Drosophila melanogaster RpS15Aa – Small ribosomal subunit protein uS8A [P48149]

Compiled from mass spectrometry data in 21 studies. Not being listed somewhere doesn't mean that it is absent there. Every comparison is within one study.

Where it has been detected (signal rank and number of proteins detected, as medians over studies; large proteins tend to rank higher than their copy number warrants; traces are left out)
prepupa — rank 87 of 6900 (1 study)
larva — rank 120 of 5100 (2 studies, 110 to 120)
male accessory gland — rank 130 of 1500 (1 study)
whole body — rank 210 of 3100 (3 studies, 170 to 240)
testis — rank 310 of 5700 (1 study)
trachea — rank 110 of 700 (1 study)
flight muscle — rank 260 of 2200 (1 study)
head — rank 410 of 5300 (3 studies, 290 to 560)
midgut — rank 240 of 1400 (2 studies, 200 to 280)
female reproductive tract — rank 440 of 1700 (1 study)
preblastoderm embryo extract — rank 700 of 2500 (1 study)

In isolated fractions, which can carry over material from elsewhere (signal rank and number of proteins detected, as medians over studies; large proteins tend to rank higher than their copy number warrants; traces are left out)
L2-4 cells, membranes — rank 29 of 3900 (1 study)
L2-4 cells, soluble nuclear extract — rank 32 of 3800 (1 study)
L2-4 cells, cytoplasm — rank 36 of 3300 (1 study)
L2-4 cells, chromatin — rank 37 of 3400 (1 study)
L2-4 cells, final pellet — rank 67 of 3300 (1 study)
embryo, nucleus — rank 86 of 3600 (1 study)
embryo, nuclear matrix — rank 88 of 1300 (1 study)
Kc167 cells, nucleus — rank 450 of 3600 (1 study)

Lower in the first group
dissected guts of adult female Drosophila melanogaster; P. entomophila infection (16 h) vs uninfected: 2.5× (n=5)

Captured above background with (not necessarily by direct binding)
NeutrAvidin pull-downs of biotinylated proteins from fat body of Drosophila melanogaster larvae 6 h after wing imaginal disc ablation; Golgi Mgat2-TurboID vs cytosolic V5-TurboID labeling: 2× (n=3)
NeutrAvidin pull-downs of biotinylated proteins from fat body of Drosophila melanogaster larvae 0 h after wing imaginal disc ablation; Golgi Mgat2-TurboID vs cytosolic V5-TurboID labeling: 2.6× (n=3)
NeutrAvidin pull-downs of biotinylated proteins from fat body of Drosophila melanogaster larvae 0 h after wing imaginal disc ablation; ER BirA*G3-ER vs cytosolic V5-TurboID labeling: 2.3× (n=3)
co-immunoprecipitates from Drosophila melanogaster tissue; Sickie co-immunoprecipitation vs mCherry control: quantified only in Sickie pull-down (n=3)

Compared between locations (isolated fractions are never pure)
Drosophila melanogaster; jump muscle vs flight muscle: 1.8× lower (n=2)